== C6H19orf12 Chromosome 6 C19orf12 homolog in Sus scrofa [A0A286ZUM0] ==

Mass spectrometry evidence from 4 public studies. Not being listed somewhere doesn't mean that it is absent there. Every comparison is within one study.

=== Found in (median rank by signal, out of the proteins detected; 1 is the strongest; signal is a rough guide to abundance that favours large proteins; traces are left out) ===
  pituitary gland — rank 1400 of 6400 (1 study)
  skeletal muscle — rank 1400 of 3000 (1 study)
  liver — rank 2400 of 5600 (1 study)
  pancreas — rank 2700 of 6000 (1 study)